Homo sapiens GDF6, Growth/differentiation factor 6

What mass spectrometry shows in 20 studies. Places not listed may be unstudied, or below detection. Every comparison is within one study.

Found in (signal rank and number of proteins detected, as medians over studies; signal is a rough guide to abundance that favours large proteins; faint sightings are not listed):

  inner annulus fibrosus | rank 280 of 970 (1 study)
  nucleus pulposus | rank 360 of 830 (1 study)
  cardiac organoids | rank 790 of 3700 (1 study)
  outer annulus fibrosus | rank 510 of 1500 (1 study)
  NP/inner annulus fibrosus | rank 430 of 990 (1 study)
  amniotic fluid | rank 860 of 1700 (2 studies, 680 to 1000)
  midbrain organoids | rank 2900 of 6300 (1 study)
  aortic endothelial cells | rank 4000 of 8600 (1 study)
  iPSC-derived cardiomyocytes | rank 5000 of 11000 (1 study)
  HUVEC | rank 4300 of 6500 (1 study)
  valve interstitial cells | rank 4700 of 7600 (1 study)
  HFFF-TERT fibroblasts | rank 4700 of 7000 (1 study)
  HFFF-TERT fibroblasts (Homo sapiens with Vaccinia virus) | rank 4800 of 7200 (1 study)
  lentoid bodies | rank 5300 of 8700 (1 study)
  blood outgrowth endothelial cells | rank 5500 of 8300 (1 study)

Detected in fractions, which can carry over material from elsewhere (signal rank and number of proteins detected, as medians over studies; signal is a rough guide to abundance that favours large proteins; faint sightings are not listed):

  HUVEC, culture medium | rank 230 of 3100 (1 study)
  HUVEC, extracellular matrix deposit | rank 280 of 1700 (1 study)
  RPE-1 cells, cell-derived extracellular matrix | rank 240 of 1200 (1 study)
  iPSC-derived cardiac fibroblast matrix, decellularized extracellular matrix | rank 1000 of 5700 (1 study)
  stem cells from human exfoliated deciduous teeth, culture medium | rank 640 of 2100 (1 study)

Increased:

  decellularized extracellular matrix deposited by iPSC-derived cardiac fibroblasts; pro-fibrotic conditions (no bFGF, higher seeding density) vs control (bFGF): 7.3x (n=3)
  human iPSC-derived cardiomyocytes; day 60 vs day 5 of maturation, wild type: 37x (n=3)
  human iPSC-derived cardiomyocytes; day 60 vs day 5 of maturation, cTnC D65A mutant: 220x (n=3)
  culture medium of human kidney PDGFRβ+ mesenchymal cells; TGF-β1 (24 h) vs untreated: 2.5x (n=3)
  culture medium of human kidney PDGFRβ+ mesenchymal cells; TGF-β1 (48 h) vs untreated: 3.2x (n=3)
  culture medium of human kidney PDGFRβ+ mesenchymal cells; TGF-β1 (72 h) vs untreated: 3.3x (n=3)
  culture medium of human kidney PDGFRβ+ mesenchymal cells; TGF-β1 (96 h) vs untreated: 3.3x (n=3)

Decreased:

  extracellular vesicles isolated from human amniotic fluid; term vs second trimester gestation: 5.6x (n=6)
  human HMC3 microglial cells; narciclasine (24 h) vs DMSO: 3.1x (n=3)
  conditioned medium of human pancreatic stellate cells; crenolanib vs PDGFB: 1.6x (n=3)